# PCDHA4 – Protocadherin alpha-4, Homo sapiens

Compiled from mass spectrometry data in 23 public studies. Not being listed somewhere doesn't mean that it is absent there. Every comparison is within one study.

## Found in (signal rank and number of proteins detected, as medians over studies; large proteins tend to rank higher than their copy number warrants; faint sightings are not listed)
- iPSC-derived cortical neurons  #1900 of 4600 (1 study)
- induced neurons  #3800 of 8700 (2 studies, 3100 to 4500)
- NCI-H660 cells  #4000 of 9500 (1 study)
- cortical organoids  #3100 of 4900 (3 studies, 3000 to 3100)
- PC-3 cells  #4200 of 9000 (1 study)
- iPSC-derived neurons  #3900 of 6800 (2 studies, 3500 to 4400)
- iPSC-derived neural cells  #4400 of 8300 (1 study)
- cerebral organoids  #4200 of 6100 (1 study)
- BT-20 cells  #4900 of 8100 (1 study)

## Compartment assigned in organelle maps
- nucleus (UniProt gives cell membrane)  NCI-H1568 cells

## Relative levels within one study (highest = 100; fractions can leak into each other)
- SUM185PE cells 100, MDA-MB-453 cells 67, HCC1599 cells 42, HCC2157 cells 42, down to MDA-MB-468 cells 27

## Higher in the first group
- cortical organoids (IDMA medium) vs undifferentiated iPSCs [10-week cortical organoids differentiated from human induced pluripotent stem cells vs human induced pluripotent stem cells (UCLiOO017-A-1 line)]: quantified only in IDMA organoid (n=3)
- cortical organoids (BrainPhys medium) vs undifferentiated iPSCs [10-week cortical organoids differentiated from human induced pluripotent stem cells vs human induced pluripotent stem cells (UCLiOO017-A-1 line)]: quantified only in BrainPhys organoid (n=3)
- 14 days of differentiation (PBS) vs undifferentiated [human neural stem cells differentiated in culture for 14 days vs human neural stem cells in culture]: 2.1-fold (n=3)
- Ngn2-induced neurons (18 days) vs hiPSCs [human hiPSC-derived Ngn2-induced neurons vs human hiPSCs]: 27-fold (n=2)
- day 10 vs day 0 of neuronal differentiation [H9 human embryonic stem cells differentiating into induced neurons by NGN2 induction]: 1.7-fold (n=2)
- day 12 vs day 0 of neuronal differentiation [H9 human embryonic stem cells differentiating into induced neurons by NGN2 induction]: 2.2-fold (n=2)
- day 7 of neuronal induction vs undifferentiated iPSCs [human iPSC-derived cells carrying doxycycline-inducible NGN2, cultured feeder-free]: 3.4-fold (n=3)
- day 14 of neuronal induction vs undifferentiated iPSCs [human iPSC-derived cells carrying doxycycline-inducible NGN2, cultured feeder-free]: 6.5-fold (n=3)
- day 17 of differentiation vs day 0 [human induced pluripotent stem cells differentiated into keratinocytes in culture]: quantified only in Day 17 (n=5)
- day 7 of neuronal differentiation vs undifferentiated iPSCs [human KOLF2.1J iPSCs differentiated into neurons in culture]: 3.2-fold (n=5)
- day 10 of neuronal differentiation vs undifferentiated iPSCs [human KOLF2.1J iPSCs differentiated into neurons in culture]: 4-fold (n=5)
- day 14 of neuronal differentiation vs undifferentiated iPSCs [human KOLF2.1J iPSCs differentiated into neurons in culture]: 5.3-fold (n=5)
- day 21 of neuronal differentiation vs undifferentiated iPSCs [human KOLF2.1J iPSCs differentiated into neurons in culture]: 8.8-fold (n=5)
- day 28 of neuronal differentiation vs undifferentiated iPSCs [human KOLF2.1J iPSCs differentiated into neurons in culture]: 9.1-fold (n=5)
- 8 days vs 0 min of differentiation [human pluripotent stem cells differentiating into cerebral organoids]: 1.6-fold (n=4)
- day 60 vs day 40 [intact dorsal forebrain-enriched telencephalic organoids grown from human H9 embryonic stem cells]: 1.4-fold (n=3)

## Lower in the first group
- day 1 vs day 0 of neuronal differentiation [H9 human embryonic stem cells differentiating into induced neurons by NGN2 induction]: 1.4-fold (n=2)
- day 2 vs day 0 of neuronal differentiation [H9 human embryonic stem cells differentiating into induced neurons by NGN2 induction]: 1.3-fold (n=2)
- HSV-1 (MOI 1, 5 days) vs mock infection [human iPSC-derived (KOLF2.1J) neurons differentiated for 21 days]: 1.7-fold (n=3)

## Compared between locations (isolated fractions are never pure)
- late vs early endosomes, infected without amphotericin B [Homo sapiens A549 cells]: 1.7-fold lower (n=3)

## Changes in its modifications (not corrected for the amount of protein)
- S852 phosphorylation (Q9UN74): 10% serum (10 min) vs untreated [human ML-1 cells]: 10-fold higher (n=4)